**Homo sapiens ARHGEF6 (Rho guanine nucleotide exchange factor 6) (entries 1 to 223 of 446)**

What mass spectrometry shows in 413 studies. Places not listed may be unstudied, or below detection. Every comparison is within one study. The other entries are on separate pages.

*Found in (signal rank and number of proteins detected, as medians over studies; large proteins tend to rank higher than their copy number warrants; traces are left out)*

  NALM-6 cells — rank 780 of 8100 (1 study)
  Kasumi-1 cells — rank 630 of 4500 (3 studies, 590 to 930)
  KBM-7 cells — rank 830 of 7500 (1 study)
  CD34+ hematopoietic stem/progenitor cells — rank 820 of 7000 (1 study)
  sputum — rank 510 of 2600 (1 study)
  memory T cells — rank 760 of 5500 (1 study)
  T-ALL cells — rank 710 of 4800 (2 studies, 560 to 860)
  TEX cells — rank 910 of 6800 (1 study)
  Ewing sarcoma cells — rank 950 of 7300 (1 study)
  head and neck squamous cell carcinoma tumor — rank 1100 of 9200 (1 study)
  ME-1 cells — rank 890 of 5800 (1 study)
  OCI-AML2 cells — rank 860 of 5200 (2 studies, 840 to 870)
  U937 cells — rank 940 of 5800 (5 studies, 820 to 1800)
  peripheral blood leukocytes — rank 790 of 4100 (1 study)
  naive T cells — rank 950 of 5400 (1 study)
  iPSC-derived microglia — rank 1000 of 6500 (3 studies, 670 to 1400)
  CD4+CCR6+ T cells — rank 930 of 5000 (1 study)
  MOLT-16 cells — rank 770 of 3400 (1 study)
  differentiated neural progenitor cells — rank 1000 of 5900 (1 study)
  RS4;11 cells — rank 1000 of 5800 (1 study)
  B cells — rank 910 of 4400 (2 studies, 830 to 980)
  OCI-AML3 cells — rank 900 of 4300 (3 studies, 710 to 1100)
  ML-2 cells — rank 1100 of 5800 (1 study)
  CD8+ CAR-T cells — rank 1100 of 6400 (1 study)
  SIG-M5 cells — rank 1100 of 5800 (1 study)
  blood neutrophils — rank 830 of 3500 (10 studies, middle half 650 to 1100)
  skin-derived mast cells — rank 910 of 4100 (1 study)
  vertebra bone marrow — rank 1100 of 5400 (1 study)
  neutrophils — rank 790 of 3100 (4 studies, 650 to 990)
  KG-1a cells — rank 1100 of 6000 (1 study)
  EOL-1 cells — rank 1100 of 5900 (1 study)
  low-density neutrophils — rank 840 of 3200 (1 study)
  NB4 cells — rank 1000 of 4900 (2 studies, 1000 to 1100)
  Jurkat cells — rank 1200 of 5900 (18 studies, middle half 1000 to 1500)
  CD4+ T cells — rank 1300 of 7700 (3 studies, 700 to 2300)
  THP-1 macrophages (Homo sapiens with Vaccinia virus) — rank 1300 of 7200 (1 study)
  KG-1 cells — rank 1200 of 6000 (1 study)
  SET-2 cells — rank 1200 of 5900 (1 study)
  ALL-SIL cells — rank 870 of 3300 (1 study)
  bronchoalveolar lavage fluid — rank 1000 of 4600 (1 study)
  PLB-985 cells — rank 1200 of 5900 (1 study)
  thymus — rank 860 of 3100 (1 study)
  induced regulatory T cells — rank 930 of 3500 (1 study)
  OCI-AML5 cells — rank 1200 of 5900 (1 study)
  peripheral blood leukemia cells — rank 1200 of 5600 (3 studies, 1100 to 1400)
  intermediate monocytes — rank 1000 of 4100 (1 study)
  pelvis bone marrow — rank 1200 of 5500 (1 study)
  activated CD4+ T cells — rank 950 of 3400 (1 study)
  peripheral blood AML blasts — rank 1200 of 5500 (1 study)
  U1 cells (Homo sapiens with Human immunodeficiency virus 1) — rank 1300 of 6400 (1 study)
  THP-1 cells — rank 1200 of 5500 (14 studies, middle half 1000 to 1600)
  CCRF-CEM cells — rank 1000 of 3600 (1 study)
  THP-1 cells (Homo sapiens with Semliki Forest virus) — rank 1200 of 4900 (1 study)
  MV4-11 cells — rank 1300 of 6300 (6 studies, 770 to 2700)
  Mono-Mac-6 cells — rank 1300 of 6000 (1 study)
  SEM cells — rank 1600 of 8100 (1 study)
  PEER cells — rank 1000 of 3400 (1 study)
  AML blasts — rank 1400 of 5800 (2 studies, 1200 to 1500)
  regulatory T cells — rank 1000 of 3100 (1 study)
  CD3+ T cells — rank 1000 of 3100 (1 study)
  T cells — rank 1100 of 3900 (6 studies, 870 to 2000)
  mobilized peripheral blood CD34+ cells — rank 1700 of 8300 (1 study)
  AML cells — rank 1400 of 5800 (4 studies, 560 to 2700)
  CD34+ bone marrow cells — rank 1200 of 4100 (1 study)
  MOLM-13 cells — rank 1300 of 4800 (4 studies, 820 to 1800)
  gastric tumor tissue immune cells — rank 740 of 1600 (1 study)
  SKM-1 cells — rank 1400 of 6000 (1 study)
  HL-60 cells — rank 1300 of 5400 (5 studies, 930 to 1700)
  KARPAS-45 cells — rank 1100 of 3400 (1 study)
  monocyte-derived dendritic cells — rank 860 of 2100 (1 study)
  monocytes — rank 1000 of 2900 (4 studies, 680 to 1300)
  MOLT-4 cells — rank 1400 of 5600 (2 studies, 1000 to 1800)
  chronic lymphocytic leukemia cells — rank 1200 of 3800 (3 studies, 1100 to 1200)
  conventional CD4+ T cells — rank 1100 of 3000 (1 study)
  leukemic stem/progenitor cells — rank 1700 of 7800 (1 study)
  pleura — rank 1500 of 5500 (1 study)
  cerebellum — rank 1200 of 3800 (2 studies, 750 to 1700)
  soleus muscle — rank 1400 of 4700 (2 studies, 430 to 2300)
  UT-7 cells — rank 1600 of 5900 (1 study)
  MM6 cells — rank 1600 of 5900 (1 study)
  PL-21 cells — rank 1500 of 5700 (1 study)
  adipose tissue mast cells — rank 1100 of 3000 (1 study)
  LOUCY cells — rank 1200 of 3600 (1 study)
  MEG-01 cells — rank 1800 of 7300 (2 studies, 1300 to 2300)
  umbilical cord blood — rank 990 of 2200 (1 study)
  CD8+ T cells — rank 1100 of 2600 (3 studies, 1000 to 1400)
  monocytes (Homo sapiens with Zika virus) — rank 1200 of 2800 (1 study)
  bone marrow — rank 1400 of 3800 (2 studies, 1300 to 1400)
  P12-ICHIKAWA cells — rank 1300 of 3300 (1 study)
  iPSC-derived astrocytes (Homo sapiens with JC polyomavirus) — rank 1900 of 7600 (1 study)
  HSB-2 cells — rank 1300 of 3300 (1 study)
  vertebra — rank 1700 of 5700 (1 study)
  brainstem — rank 1400 of 4000 (1 study)
  pelvis — rank 1700 of 5400 (1 study)
  lymphoma cell lines — rank 2200 of 9100 (1 study)
  LGG275 astrocytoma cells — rank 1700 of 5300 (1 study)
  Burkitt lymphoma tumor — rank 1600 of 4900 (1 study)
  lentoid bodies — rank 2200 of 8700 (1 study)
  peripheral blood mononuclear cells — rank 1800 of 5900 (5 studies, 1100 to 2600)
  skin mast cells — rank 1300 of 2900 (1 study)
  parietal cortex — rank 1500 of 3700 (1 study)
  HEL92.1.7 cells — rank 1900 of 5800 (1 study)
  iPSC-derived macrophages — rank 1800 of 5300 (3 studies, 730 to 2000)
  hippocampal graft (Homo sapiens with Mus musculus) — rank 2100 of 7600 (1 study)
  skin — rank 1700 of 5000 (2 studies, 1400 to 2100)
  U-87 MG cells — rank 2100 of 7400 (3 studies, 1700 to 2900)
  CD8+ T cell clones — rank 1300 of 2800 (1 study)
  Ewing sarcoma xenograft tumors (Homo sapiens with Mus musculus) — rank 1900 of 5600 (1 study)
  glioblastoma cells — rank 2100 of 7200 (3 studies, 1700 to 4200)
  HPB-ALL cells — rank 1400 of 3200 (1 study)
  HEK293 Flp-In cells — rank 2300 of 8400 (1 study)
  lung tumor — rank 2000 of 6600 (3 studies, 1900 to 3800)
  CD4+ CAR-T cells — rank 1800 of 5100 (1 study)
  LP-1 cells — rank 2300 of 8100 (1 study)
  gingival crevicular fluid (Homo sapiens with microbial community) — rank 1300 of 2500 (1 study)
  THP-1 macrophages — rank 1800 of 4900 (7 studies, 1200 to 3300)
  Flp-In 293 cells — rank 2300 of 7700 (1 study)
  lung — rank 2200 of 7300 (4 studies, 1600 to 3400)
  monocyte-derived mature dendritic cells — rank 1600 of 3900 (1 study)
  olfactory bulb — rank 1400 of 3000 (2 studies, 1100 to 1800)
  pancreatic tumor — rank 2400 of 8200 (2 studies, 2200 to 2600)
  A-498 cells — rank 2300 of 7400 (1 study)
  skull bone marrow — rank 1700 of 4300 (1 study)
  OCI cells — rank 1400 of 2900 (1 study)
  monocyte-derived macrophages — rank 2000 of 5700 (7 studies, 1300 to 3900)
  acute myeloid leukemia cells — rank 1800 of 4300 (1 study)
  dentate gyrus — rank 1900 of 4900 (1 study)
  Ramos cells — rank 2100 of 5500 (4 studies, 1400 to 2600)
  naive B cells — rank 1600 of 3300 (2 studies, 1100 to 2100)
  mature monocyte-derived dendritic cells — rank 1700 of 3800 (1 study)
  temporal cortex — rank 2000 of 4800 (2 studies, 1700 to 2300)
  MUTZ-3 cells — rank 1900 of 4200 (1 study)
  JJN-3 cells — rank 2700 of 8400 (1 study)
  tonsil — rank 2100 of 5000 (1 study)
  cerebral cortex — rank 2200 of 5600 (3 studies, 1400 to 3600)
  midbrain organoids — rank 2400 of 6300 (1 study)
  iPSC-derived retinal pigment epithelium — rank 2700 of 7600 (1 study)
  monocyte-derived mature dendritic cells (Homo sapiens with Human alphaherpesvirus 1) — rank 1900 of 3900 (1 study)
  platelets — rank 1900 of 3800 (2 studies, 1600 to 2200)
  blood platelets — rank 2000 of 4100 (1 study)
  bone marrow plasma cells — rank 2200 of 4900 (2 studies)
  melanoma — rank 2700 of 7300 (3 studies, 2300 to 4200)
  SD-1 cells — rank 2400 of 5700 (1 study)
  breast tumor — rank 1900 of 3800 (2 studies, 1900 to 2000)
  colorectal tumor — rank 2800 of 8000 (2 studies, 2200 to 3400)
  skull — rank 2300 of 5100 (1 study)
  occipital cortex — rank 2000 of 3800 (1 study)
  synovial membrane — rank 2700 of 7000 (1 study)
  metastatic pancreatic ductal adenocarcinoma tumor — rank 2700 of 7000 (1 study)
  valve interstitial cells — rank 2800 of 7600 (1 study)
  brain — rank 2300 of 4900 (4 studies, 1000 to 2900)
  monocyte-derived mature dendritic cells (Homo sapiens with Human alphaherpesvirus 2) — rank 2000 of 3900 (1 study)
  hippocampus — rank 2100 of 4200 (3 studies, 1800 to 2600)
  olfactory mucosa — rank 1900 of 3300 (1 study)
  high-grade glioma — rank 2000 of 3500 (2 studies, 1300 to 2700)
  HAP1 cells — rank 2900 of 7600 (3 studies, 2100 to 6300)
  CA1 region of hippocampus — rank 2400 of 5300 (1 study)
  SUP-T1 cells — rank 1900 of 3100 (1 study)
  HEL cells — rank 2500 of 5500 (1 study)
  interventricular septum — rank 2500 of 5400 (1 study)
  BE(2)-C cells — rank 2900 of 7400 (1 study)
  MM.1S cells — rank 2600 of 5900 (5 studies, 1200 to 3100)
  cartilage chondrocytes — rank 1900 of 3100 (1 study)
  liver — rank 2700 of 6100 (5 studies, 1900 to 3700)
  placental villi — rank 2000 of 3200 (1 study)
  T2 cells — rank 2400 of 4700 (1 study)
  DLD-1 cells — rank 3400 of 9300 (2 studies, 2400 to 4300)
  medulla oblongata — rank 1900 of 2900 (1 study)
  MDA-MB-468 cells — rank 3700 of 11000 (1 study)
  microglia — rank 3000 of 7200 (1 study)
  THP-1 cells (Homo sapiens with Mycobacterium marinum) — rank 2000 of 3100 (1 study)
  prefrontal cortex — rank 3400 of 8500 (1 study)
  colon organoids — rank 3100 of 7500 (1 study)
  ovarian tumor — rank 3400 of 8900 (1 study)
  substantia nigra — rank 2600 of 5200 (1 study)
  mature monocyte-derived dendritic cells (Homo sapiens with human herpesvirus 1) — rank 2200 of 3800 (1 study)
  heart — rank 2400 of 4300 (2 studies, 2100 to 2800)
  adrenal gland — rank 3100 of 6900 (2 studies, 3000 to 3200)
  AGS cells — rank 2700 of 5200 (2 studies, 2600 to 2700)
  OCI-Ly1 cells — rank 3300 of 7900 (1 study)
  U251 cells — rank 3100 of 6600 (2 studies, 2500 to 3600)
  placental villi (Homo sapiens with Zika virus) — rank 2200 of 3200 (1 study)
  cardiac endothelial cells — rank 3500 of 8400 (1 study)
  cortical organoids — rank 2700 of 4900 (1 study)
  ileum — rank 2300 of 3500 (1 study)
  fibroblasts (Homo sapiens with Murine respirovirus) — rank 3300 of 7300 (1 study)
  HT-29 cells — rank 3700 of 9400 (2 studies, 2200 to 5300)
  pluripotent stem cells — rank 2900 of 5600 (1 study)
  HUVEC — rank 3600 of 8900 (2 studies, 3200 to 4100)
  colon goblet cells — rank 3200 of 6800 (1 study)
  breast — rank 3200 of 6600 (2 studies, 3000 to 3500)
  skeletal muscle — rank 2700 of 4400 (2 studies, 2100 to 3200)
  left ventricle — rank 3200 of 6200 (3 studies, 3000 to 3400)
  mature monocyte-derived dendritic cells (Homo sapiens with human herpesvirus 2) — rank 2500 of 3800 (1 study)
  mesenchymal stem cells — rank 3500 of 7500 (1 study)
  K562 cells — rank 3500 of 7500 (8 studies, middle half 2800 to 4000)
  BJ-5ta cells — rank 3300 of 6400 (1 study)
  SK-N-BE(2) cells — rank 3600 of 7600 (1 study)
  nasal mucosa — rank 2600 of 4000 (1 study)
  granulosa cells — rank 2800 of 4600 (3 studies, 1900 to 3000)
  white matter — rank 3400 of 6900 (1 study)
  placenta barrier model — rank 3500 of 7000 (1 study)
  entorhinal cortex — rank 3000 of 4800 (1 study)
  mesangial cells — rank 3500 of 6800 (1 study)
  liver endothelial cells — rank 3900 of 8400 (1 study)
  Panc 10.05 cells — rank 3200 of 5500 (1 study)
  liver sinusoidal endothelial cells — rank 3600 of 6800 (1 study)
  urinary bladder — rank 2900 of 4600 (1 study)
  fibroblasts (Homo sapiens with human cytomegalovirus) — rank 3500 of 6600 (1 study)
  U2OS cells — rank 4100 of 8800 (2 studies, 2100 to 6100)
  liver metastasis — rank 3700 of 7000 (1 study)
  A549 cells — rank 4000 of 8100 (3 studies, 2100 to 5400)
  right atrium — rank 3200 of 5200 (2 studies, 2800 to 3700)
  colon — rank 3100 of 4800 (3 studies, 1100 to 4200)
  iPSC-derived astrocytes — rank 3700 of 6800 (4 studies, 2000 to 4700)
  PANC-1 cells — rank 4000 of 7800 (3 studies, 2000 to 4700)
  HFFF-TERT fibroblasts (Homo sapiens with human cytomegalovirus) — rank 3800 of 7300 (1 study)
  HFFF-TERT fibroblasts (Homo sapiens with Vaccinia virus) — rank 3800 of 6900 (2 studies, 2800 to 4700)
  HFFF-TERT fibroblasts — rank 3700 of 6900 (2 studies, 2900 to 4600)
  ARPE-19 cells — rank 3700 of 6600 (2 studies, 2100 to 5200)
  skin fibroblasts — rank 3900 of 7300 (2 studies, 2600 to 5300)
  blood outgrowth endothelial cells — rank 4200 of 8300 (1 study)
  carotid atherosclerotic plaque — rank 3000 of 4400 (1 study)